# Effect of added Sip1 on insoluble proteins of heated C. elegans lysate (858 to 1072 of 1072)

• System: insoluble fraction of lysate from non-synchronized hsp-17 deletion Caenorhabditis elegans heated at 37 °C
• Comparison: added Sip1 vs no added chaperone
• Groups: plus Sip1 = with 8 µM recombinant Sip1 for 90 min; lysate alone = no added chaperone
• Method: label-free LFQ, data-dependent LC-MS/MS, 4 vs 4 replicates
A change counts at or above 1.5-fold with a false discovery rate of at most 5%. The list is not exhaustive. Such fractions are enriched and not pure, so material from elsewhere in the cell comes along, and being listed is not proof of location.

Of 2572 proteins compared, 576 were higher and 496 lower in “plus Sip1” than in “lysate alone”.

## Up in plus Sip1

| gene | protein | fold | replicates agreeing | q |
| --- | --- | --- | --- | --- |
| nuo-6 | Complex I-B15 | 2x | 4/4 | 0.005 |
| hxk-3 | Phosphotransferase | 2x | 4/4 | 0.04 |
| chp-1 | Cysteine and histidine-rich domain-containing protein 1 | 2x | 4/4 | 0.004 |
| prdx-3 | Probable peroxiredoxin prdx-3 | 2x | 4/4 | 0.005 |
| spcs-2 | Signal peptidase complex subunit 2 | 1.9x | 4/4 | 0.001 |
| suf-1 | Suppressor of forked homolog | 1.9x | 4/4 | 0.003 |
| png-1 | Peptide-N(4)-(N-acetyl-beta-glucosaminyl)asparagine amidase | 1.9x | 4/4 | 0.01 |
| pbrm-1 | HMG box domain-containing protein | 1.9x | 4/4 | 0.04 |
| fnta-1 | FarNesylTransferase, Alpha subunit | 1.9x | 4/4 | 0.04 |
| CELE_K09E2.3 | DUF1513 domain-containing protein | 1.9x | 4/4 | 0.02 |
| smrd-1 | SWI/SNF-related matrix-associated actin-dependent regulator of chromatin subfamily A containing DEAD/H box 1 homolog | 1.9x | 4/4 | 0.02 |
| prp-31 | Pre-mRNA-processing factor 31 | 1.9x | 4/4 | 0.005 |
| mrps-34 | Mitochondrial Ribosomal Protein, Small | 1.9x | 4/4 | 0.02 |
| sur-6 | Serine/threonine-protein phosphatase 2A regulatory subunit sur-6 | 1.9x | 4/4 | 0.02 |
| dhs-2 | DeHydrogenases, Short chain | 1.9x | 4/4 | 0.01 |
| tpi-1 | Triosephosphate isomerase | 1.9x | 4/4 | 0.007 |
| CELE_Y46E12BL.2 | NUC173 domain-containing protein | 1.9x | 4/4 | 0.04 |
| aass-1 | Lysine ketoglutarate reductase | 1.9x | 4/4 | 0.0001 |
| hrpr-1 | Heterogeneous nuclear RibonucleoProtein (HnRNP) R homolog | 1.9x | 4/4 | 0.03 |
| mek-1 | Dual specificity mitogen-activated protein kinase kinase mek-1 | 1.9x | 4/4 | 0.008 |
| ppm-1.G | Protein phosphatase ppm-1.G | 1.9x | 4/4 | 0.004 |
| rps-22 | Ribosomal Protein, Small subunit | 1.9x | 4/4 | 0.0009 |
| rnr-1 | Ribonucleoside-diphosphate reductase large subunit | 1.9x | 4/4 | 0.03 |
| dbt-1 | Lipoamide acyltransferase component of branched-chain alpha-keto acid dehydrogenase complex, mitochondrial | 1.9x | 4/4 | 0.02 |
| spt-5 | Transcription elongation factor SPT5 | 1.9x | 4/4 | 0.008 |
| cct-4 | T-complex protein 1 subunit delta | 1.9x | 4/4 | 0.0004 |
| rps-0 | Small ribosomal subunit protein uS2 | 1.9x | 4/4 | 0.0002 |
| mppb-1 | Mitochondrial-processing peptidase subunit beta | 1.9x | 4/4 | 0.001 |
| nmat-2 | Nicotinamide/nicotinic acid mononucleotide adenylyltransferase 2 | 1.9x | 4/4 | 0.008 |
| mrps-22 | Mitochondrial Ribosomal Protein, Small | 1.9x | 4/4 | 0.04 |
| snfc-5 | SNF chromatin remodeling Complex component | 1.9x | 4/4 | 0.002 |
| ife-3 | Eukaryotic translation initiation factor 4E-3 | 1.9x | 4/4 | 0.01 |
| mrps-31 | Small ribosomal subunit protein mS31 | 1.9x | 4/4 | 0.01 |
| mtrr-1 | Methionine synthase reductase | 1.8x | 4/4 | 0.002 |
| ptrn-1 | Patronin (microtubule-binding protein) homolog | 1.8x | 4/4 | 0.02 |
| CELE_R04F11.2 | ATP synthase subunit e, mitochondrial | 1.8x | 4/4 | 0.02 |
| CELE_F37C4.6 | Amino_oxidase domain-containing protein | 1.8x | 4/4 | 0.02 |
| CELE_Y54F10AR.1 | Phosphatidylinositol transfer protein N-terminal domain-containing protein | 1.8x | 4/4 | 0.004 |
| ncam-1 | NCAM (Neural cell adhesion molecule) homolog | 1.8x | 4/4 | 0.04 |
| CELE_Y73C8B.3 | AB hydrolase-1 domain-containing protein | 1.8x | 4/4 | 0.04 |
| pas-3 | Proteasome subunit alpha type-4 | 1.8x | 4/4 | 0.0001 |
| exl-1 | Chloride intracellular channel exl-1 | 1.8x | 4/4 | 0.03 |
| usp-14 | Ubiquitin carboxyl-terminal hydrolase 14 | 1.8x | 4/4 | 0.002 |
| fecl-1 | FErroChelatase-Like | 1.8x | 4/4 | 0.005 |
| CELE_F28C6.8 | Phosphatidylglycerophosphatase and protein-tyrosine phosphatase 1 | 1.8x | 4/4 | 0.02 |
| mthf-1 | Probable methylenetetrahydrofolate reductase (NADPH) | 1.8x | 4/4 | 0.0009 |
| eif-3.K | Eukaryotic translation initiation factor 3 subunit K | 1.8x | 4/4 | 0.004 |
| CELE_K08E3.5 | UTP--glucose-1-phosphate uridylyltransferase | 1.8x | 4/4 | 0.0009 |
| plin-1 | Perilipin-1 homolog | 1.8x | 4/4 | 0.0002 |
| agef-1 | SEC7 domain-containing protein | 1.8x | 4/4 | 0.03 |
| sod-2 | Superoxide dismutase [Mn] 1, mitochondrial | 1.8x | 4/4 | 0.01 |
| rpl-29 | 60S ribosomal protein L29 | 1.8x | 4/4 | 0.01 |
| C29F7.2 | CHK domain-containing protein | 1.8x | 4/4 | 0.02 |
| rpl-24 | Large ribosomal subunit protein eL24 | 1.8x | 4/4 | 0.002 |
| ipla-1 | Intracellular phospholipase A1 | 1.8x | 4/4 | 0.002 |
| nap-1 | Nucleosome Assembly Protein | 1.8x | 4/4 | 0.003 |
| rpl-10a | Large ribosomal subunit protein uL1 | 1.8x | 4/4 | 0.01 |
| F09G8.7 | Uncharacterized protein F09G8.7 | 1.8x | 4/4 | 0.004 |
| mma-1 | Leucine-rich PPR motif-containing protein, mitochondrial | 1.8x | 4/4 | 0.05 |
| emb-4 | Intron-binding protein aquarius | 1.8x | 4/4 | 0.01 |
| ekl-1 | Tudor domain-containing protein | 1.8x | 4/4 | 0.01 |
| hprt-1 | Hypoxanthine phosphoribosyltransferase | 1.8x | 4/4 | 0.005 |
| CELE_T22B7.3 | Amidinotransferase | 1.7x | 4/4 | 0.004 |
| F23B12.7 | Uncharacterized protein F23B12.7 | 1.7x | 4/4 | 0.01 |
| acs-14 | Fatty Acid CoA Synthetase family | 1.7x | 4/4 | 0.006 |
| pgp-2 | p-GlycoProtein related | 1.7x | 4/4 | 0.006 |
| unc-104 | Kinesin-like protein unc-104 | 1.7x | 4/4 | 0.01 |
| gsp-1 | Serine/threonine-protein phosphatase PP1-alpha | 1.7x | 4/4 | 0.03 |
| mvk-1 | MeValonate Kinase | 1.7x | 4/4 | 0.004 |
| sec-5 | Exocyst complex component 2 | 1.7x | 4/4 | 0.03 |
| pfd-3 | Probable prefoldin subunit 3 | 1.7x | 4/4 | 0.02 |
| inf-1 | Eukaryotic initiation factor 4A | 1.7x | 4/4 | 0.002 |
| gst-7 | Probable glutathione S-transferase 7 | 1.7x | 4/4 | 0.02 |
| nep-17 | NEPrilysin metallopeptidase family | 1.7x | 4/4 | 0.04 |
| C02F5.3 | Uncharacterized GTP-binding protein C02F5.3 | 1.7x | 4/4 | 0.03 |
| fdps-1 | Farnesyl DiPhosphate Synthetase | 1.7x | 4/4 | 0.02 |
| clp-4 | Calpain clp-4 | 1.7x | 3/3 | 0.04 |
| fbp-1 | Fructose-bisphosphatase | 1.7x | 4/4 | 0.003 |
| Y37D8A.2 | Putative phospholipase B-like 1 | 1.7x | 4/4 | 0.009 |
| daf-25 | Dauer abnormal formation protein 25 | 1.7x | 4/4 | 0.04 |
| ZK512.2 | Probable ATP-dependent RNA helicase DDX55 homolog | 1.7x | 4/4 | 0.02 |
| fce-1 | CAAX prenyl protease 1 homolog | 1.7x | 4/4 | 0.02 |
| pck-1 | Phosphoenolpyruvate carboxykinase (GTP) | 1.7x | 4/4 | 0.0006 |
| csn-1 | COP9 signalosome complex subunit 1 | 1.7x | 4/4 | 0.04 |
| metr-1 | Probable methionine synthase | 1.7x | 4/4 | 0.001 |
| pfkb-1.2 | 6-phosphofructo-2-kinase/fructose-2,6-bisphosphatase | 1.7x | 4/4 | 0.006 |
| hda-1 | Histone deacetylase 1 | 1.7x | 4/4 | 0.001 |
| ret-1 | Reticulon-like protein | 1.7x | 4/4 | 0.001 |
| C45G9.5 | Uncharacterized protein C45G9.5 | 1.7x | 4/4 | 0.01 |
| F46F11.1 | Inositol hexakisphosphate and diphosphoinositol-pentakisphosphate kinase | 1.7x | 4/4 | 0.007 |
| prp-19 | Pre-mRNA-processing factor 19 | 1.7x | 4/4 | 0.006 |
| cul-2 | Cullin-2 | 1.7x | 4/4 | 0.01 |
| rpl-27 | Large ribosomal subunit protein eL27 | 1.7x | 4/4 | 0.005 |
| imph-1 | IMP Homolog | 1.7x | 4/4 | 0.04 |
| rps-24 | 40S ribosomal protein S24 | 1.7x | 4/4 | 0.02 |
| wdr-4 | tRNA (guanine-N(7)-)-methyltransferase non-catalytic subunit | 1.7x | 4/4 | 0.03 |
| npp-8 | Nuclear Pore complex Protein | 1.7x | 4/4 | 0.03 |
| acox-1.1 | Acyl-coenzyme A oxidase acox-1.1 | 1.7x | 4/4 | 0.005 |
| dpy-18 | Prolyl 4-hydroxylase subunit alpha-1 | 1.7x | 4/4 | 0.02 |
| abts-1 | Anion exchange protein | 1.7x | 4/4 | 0.006 |
| xpo-2 | Exportin-2 | 1.7x | 4/4 | 0.01 |
| obr-1 | Oxysterol-binding protein | 1.7x | 4/4 | 0.04 |
| ctl-1 | Catalase-2 | 1.6x | 4/4 | 0.01 |
| CELE_VF13D12L.3 | Malate dehydrogenase | 1.6x | 4/4 | 0.004 |
| got-2.2 | Aspartate aminotransferase | 1.6x | 4/4 | 0.0002 |
| msp-32 | Major sperm protein 32 | 1.6x | 4/4 | 0.002 |
| ran-3 | Regulator of chromosome condensation | 1.6x | 4/4 | 0.02 |
| exc-4 | Chloride intracellular channel exc-4 | 1.6x | 4/4 | 0.04 |
| bcat-1 | Branched-chain-amino-acid aminotransferase, cytosolic | 1.6x | 4/4 | 0.02 |
| eif-3.F | Eukaryotic translation initiation factor 3 subunit F | 1.6x | 4/4 | 0.004 |
| gst-1 | Glutathione S-transferase P | 1.6x | 4/4 | 0.0009 |
| mans-2 | Mannosyl-oligosaccharide 1,2-alpha-mannosidase mans-2 | 1.6x | 4/4 | 0.04 |
| pcyt-1 | Putative choline-phosphate cytidylyltransferase | 1.6x | 4/4 | 0.02 |
| eel-1 | HECT-type E3 ubiquitin transferase | 1.6x | 4/4 | 0.04 |
| apg-1 | AP-1 complex subunit gamma | 1.6x | 4/4 | 0.03 |
| dyci-1 | WD_REPEATS_REGION domain-containing protein | 1.6x | 4/4 | 0.02 |
| C36A4.4 | Probable UDP-N-acetylglucosamine pyrophosphorylase | 1.6x | 4/4 | 0.007 |
| alh-8 | Probable methylmalonate-semialdehyde/malonate-semialdehyde dehydrogenase [acylating], mitochondrial | 1.6x | 4/4 | 0.003 |
| unc-45 | TPR_REGION domain-containing protein | 1.6x | 4/4 | 0.04 |
| CELE_F53F4.11 | Ribosomal L1 domain-containing protein | 1.6x | 4/4 | 0.04 |
| fasn-1 | 3-oxoacyl-[acyl-carrier-protein] reductase | 1.6x | 4/4 | 0.0005 |
| ethe-1 | Lactamase_B domain-containing protein | 1.6x | 4/4 | 0.02 |
| srp-7 | SERPIN domain-containing protein | 1.6x | 4/4 | 0.007 |
| CELE_Y71G12B.10 | Hydroxymethylglutaryl-CoA lyase | 1.6x | 4/4 | 0.02 |
| mpst-1 | Putative thiosulfate sulfurtransferase mpst-1 | 1.6x | 4/4 | 0.006 |
| rme-8 | J domain-containing protein | 1.6x | 4/4 | 0.007 |
| cpz-1 | Cathepsin Z-1 | 1.6x | 4/4 | 0.003 |
| coq-5 | 2-methoxy-6-polyprenyl-1,4-benzoquinol methylase, mitochondrial | 1.6x | 4/4 | 0.04 |
| pgam-5 | Serine/threonine-protein phosphatase Pgam5, mitochondrial | 1.6x | 4/4 | 0.01 |
| ndk-1 | Nucleoside diphosphate kinase | 1.6x | 4/4 | 0.0008 |
| rpl-12 | Large ribosomal subunit protein uL11 | 1.6x | 4/4 | 0.002 |
| kin-19 | Casein kinase I isoform alpha | 1.6x | 4/4 | 0.02 |
| let-363 | Target of rapamycin homolog | 1.6x | 4/4 | 0.01 |
| B0272.3 | Probable 3-hydroxyacyl-CoA dehydrogenase B0272.3 | 1.6x | 4/4 | 0.03 |
| let-630 | Small ribosomal subunit protein mS39 | 1.6x | 4/4 | 0.009 |
| mcm-7 | DNA replication licensing factor MCM7 | 1.6x | 4/4 | 0.03 |
| C08E8.4 | DUF1768 domain-containing protein | 1.5x | 4/4 | 0.003 |
| vha-12 | V-type proton ATPase subunit B 1 | 1.5x | 4/4 | 0.002 |
| pyk-2 | Pyruvate kinase | 1.5x | 4/4 | 0.04 |
| pqn-27 | Prion-like-(Q/N-rich)-domain-bearing protein | 1.5x | 4/4 | 0.004 |
| afmd-2 | Abhydrolase_3 domain-containing protein | 1.5x | 4/4 | 0.03 |
| myo-3 | Myosin-3 | 1.5x | 4/4 | 0.005 |
| alh-5 | Aldehyde dehydrogenase | 1.5x | 4/4 | 0.01 |
| mel-32 | Serine hydroxymethyltransferase | 1.5x | 4/4 | 0.02 |
| ubr-5 | UBR E3 ubiquitin ligase homolog | 1.5x | 4/4 | 0.03 |
| lec-1 | 32 kDa beta-galactoside-binding lectin | 1.5x | 4/4 | 0.04 |
| rab-10 | Ras-related protein Rab-10 | 1.5x | 4/4 | 0.03 |
| tbb-1 | Tubulin beta chain | 1.5x | 4/4 | 0.03 |
| gpi-1 | Glucose-6-phosphate isomerase | 1.5x | 4/4 | 0.002 |
| pptr-1 | Serine/threonine-protein phosphatase 2A regulatory subunit pptr-1 | 1.5x | 4/4 | 0.03 |
| alh-9 | Putative aldehyde dehydrogenase family 7 member A1 homolog | 1.5x | 4/4 | 0.03 |
| CELE_F31D4.2 | Sugar phosphate phosphatase | 1.5x | 4/4 | 0.008 |
| dhs-18 | DeHydrogenases, Short chain | 1.5x | 4/4 | 0.02 |
| swan-1 | WD_REPEATS_REGION domain-containing protein | 1.5x | 4/4 | 0.01 |
| ile-2 | L-type lectin-like domain-containing protein | 1.5x | 4/4 | 0.01 |
| tps-1 | Alpha,alpha-trehalose-phosphate synthase [UDP-forming] 1 | 1.5x | 4/4 | 0.004 |
| ppm-1.A | Protein phosphatase ppm-1.A | 1.5x | 4/4 | 0.005 |

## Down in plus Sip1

| symbol | name | fold | replicates agreeing | q |
| --- | --- | --- | --- | --- |
| pafo-1 | RNA polymerase II-associated factor 1 homolog | 1.6x | 4/4 | 0.01 |
| scb-1 | MRG domain-containing protein | 1.6x | 4/4 | 0.003 |
| unc-101 | AP-1 complex subunit mu-1-I | 1.6x | 4/4 | 0.02 |
| asg-2 | Probable ATP synthase subunit g 2, mitochondrial | 1.6x | 4/4 | 0.008 |
| rps-26 | Small ribosomal subunit protein eS26 | 1.6x | 4/4 | 0.0004 |
| vps-33.1 | Vacuolar protein sorting-associated protein 33A | 1.6x | 4/4 | 0.04 |
| eif-3.G | Eukaryotic translation initiation factor 3 subunit G | 1.6x | 4/4 | 0.001 |
| rnp-2 | RNP (RRM RNA binding domain) containing | 1.6x | 4/4 | 0.009 |
| dys-1 | Dystrophin-1 | 1.6x | 4/4 | 0.03 |
| pde-4 | Probable 3',5'-cyclic-AMP phosphodiesterase pde-4 | 1.6x | 4/4 | 0.02 |
| ZK632.12 | Uncharacterized protein ZK632.12 | 1.6x | 4/4 | 0.02 |
| nol-58 | Nop domain-containing protein | 1.6x | 4/4 | 0.0003 |
| adr-1 | A-to-I RNA editing regulator adr-1 | 1.6x | 4/4 | 0.002 |
| sup-46 | SUPpressor | 1.6x | 4/4 | 0.0004 |
| mars-1 | Methionine--tRNA ligase, cytoplasmic | 1.6x | 4/4 | 0.002 |
| CELE_W05H12.1 | Activin_recp domain-containing protein | 1.6x | 4/4 | 0.02 |
| rpl-13A | Large ribosomal subunit protein uL13 | 1.6x | 4/4 | 0.004 |
| pld-1 | Phospholipase | 1.6x | 4/4 | 0.04 |
| vps-25 | ESCRT-II complex subunit VPS25 | 1.6x | 4/4 | 0.01 |
| serr-1 | L-serine ammonia-lyase | 1.6x | 4/4 | 0.02 |
| mdt-22 | Mediator of RNA polymerase II transcription subunit 22 | 1.6x | 4/4 | 0.03 |
| sec-6 | Exocyst complex component 3 | 1.6x | 4/4 | 0.05 |
| ile-1 | ERGIC-53-like protein | 1.6x | 4/4 | 0.03 |
| rps-15 | Small ribosomal subunit protein uS19 | 1.6x | 4/4 | 0.0005 |
| CELE_Y116A8C.27 | ATP synthase mitochondrial F1 complex assembly factor 2 | 1.6x | 4/4 | 0.009 |
| tba-5 | Tubulin alpha chain | 1.6x | 4/4 | 0.04 |
| scm-1 | Secretory carrier-associated membrane protein | 1.6x | 4/4 | 0.02 |
| CELE_M01G12.9 | Decapping nuclease | 1.6x | 4/4 | 0.002 |
| rpn-3 | 26S proteasome non-ATPase regulatory subunit 3 | 1.6x | 4/4 | 0.02 |
| rpb-5 | DNA-directed RNA polymerases I, II, and III subunit RPABC1 | 1.6x | 4/4 | 0.004 |
| gcn-1 | TOG domain-containing protein | 1.6x | 4/4 | 0.001 |
| yop-1 | Receptor expression-enhancing protein | 1.6x | 4/4 | 0.002 |
| mrpl-15 | 39S ribosomal protein L15, mitochondrial | 1.6x | 4/4 | 0.04 |
| cey-3 | CSD_1 domain-containing protein | 1.6x | 4/4 | 0.02 |
| CELE_F13D11.3 | Protein-tyrosine-phosphatase | 1.6x | 4/4 | 0.04 |
| fmo-2 | Dimethylaniline monooxygenase | 1.6x | 4/4 | 0.02 |
| cdc-5l | Cell Division Cycle related | 1.6x | 4/4 | 0.01 |
| CELE_F35G12.12 | 26S proteasome non-ATPase regulatory subunit 5 | 1.5x | 4/4 | 0.03 |
| pat-6 | Paralyzed arrest at two-fold protein 6 | 1.5x | 4/4 | 0.01 |
| asd-2 | RNA-binding protein asd-2 | 1.5x | 4/4 | 0.03 |
| rab-35 | RAB family | 1.5x | 4/4 | 0.05 |
| ckb-2 | Choline kinase B2 | 1.5x | 4/4 | 0.03 |
| klp-17 | Kinesin like protein | 1.5x | 4/4 | 0.002 |
| egl-45 | Eukaryotic translation initiation factor 3 subunit A | 1.5x | 4/4 | 0.0005 |
| ekl-6 | RTP1_C1 domain-containing protein | 1.5x | 4/4 | 0.03 |
| cpt-2 | Calponin-homology (CH) domain-containing protein | 1.5x | 4/4 | 0.002 |
| rps-27A | Ubiquitin-like protein 1-ribosomal protein eS31 fusion protein | 1.5x | 4/4 | 0.009 |
| pfn-1 | Profilin-1 | 1.5x | 4/4 | 0.002 |
| unc-64 | Syntaxin-1A homolog | 1.5x | 4/4 | 0.02 |
| rpl-3 | Large ribosomal subunit protein uL3 | 1.5x | 4/4 | 0.0007 |
| gpc-2 | G protein gamma domain-containing protein | 1.5x | 4/4 | 0.04 |
| rpn-9 | 26S proteasome non-ATPase regulatory subunit 13 | 1.5x | 4/4 | 0.005 |
| stdh-1 | Putative steroid dehydrogenase 1 | 1.5x | 4/4 | 0.05 |
| algn-5 | Dolichyl-phosphate beta-glucosyltransferase | 1.5x | 4/4 | 0.02 |
| pgk-1 | Probable phosphoglycerate kinase | 1.5x | 4/4 | 0.004 |
| pgl-3 | Guanyl-specific ribonuclease pgl-3 | 1.5x | 4/4 | 0.05 |
| copd-1 | Probable coatomer subunit delta | 1.5x | 4/4 | 0.0008 |
| rpl-21 | Large ribosomal subunit protein eL21 | 1.5x | 4/4 | 0.002 |